Canis lupus GPX8 Glutathione peroxidase

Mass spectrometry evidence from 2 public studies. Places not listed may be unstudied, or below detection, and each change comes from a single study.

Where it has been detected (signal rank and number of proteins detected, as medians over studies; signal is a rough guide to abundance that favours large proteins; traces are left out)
- endothelial colony-forming cells: rank 3000 of 7200 (1 study)

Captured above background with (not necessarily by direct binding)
- claudin 1 pull-down vs GFP alone [anti-GFP pull-downs from MDCK-C7 cells expressing tagged human claudins or GFP]: 2.4x (n=4)
- claudin 10b pull-down vs GFP alone [anti-GFP pull-downs from MDCK-C7 cells expressing tagged human claudins or GFP]: 3.2x (n=4)
- claudin 11 pull-down vs GFP alone [anti-GFP pull-downs from MDCK-C7 cells expressing tagged human claudins or GFP]: 3.2x (n=4)
- claudin 12 pull-down vs GFP alone [anti-GFP pull-downs from MDCK-C7 cells expressing tagged human claudins or GFP]: 4.2x (n=4); this study has 7 more such comparisons